# nop10 – H/ACA ribonucleoprotein complex subunit 3 in Danio rerio [Q6DRH5]

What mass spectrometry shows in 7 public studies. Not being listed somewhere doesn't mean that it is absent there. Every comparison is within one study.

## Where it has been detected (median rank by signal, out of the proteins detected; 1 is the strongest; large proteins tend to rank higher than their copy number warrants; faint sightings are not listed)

endothelial cells  #510 of 2000 (1 study)
PAC2 cells  #1000 of 6400 (1 study)
retina  #470 of 1300 (1 study)
embryo  #1500 of 7700 (1 study)
liver  #1900 of 5200 (1 study)
larva  #3300 of 6000 (1 study)
larval trunk  #4000 of 6800 (1 study)